Title: CerP 34:2

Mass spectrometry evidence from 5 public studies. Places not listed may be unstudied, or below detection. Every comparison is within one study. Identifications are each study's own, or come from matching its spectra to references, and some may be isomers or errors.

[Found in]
  kidney (Mus musculus) — 2 studies
  blood serum (Homo sapiens) — 1 study
  pancreatic cyst fluid (Homo sapiens) — 1 study
  blood plasma (Homo sapiens) — 1 study
  blood plasma (Mus musculus) — 1 study
  retina (Mus musculus) — 1 study
  sciatic nerve (Mus musculus) — 1 study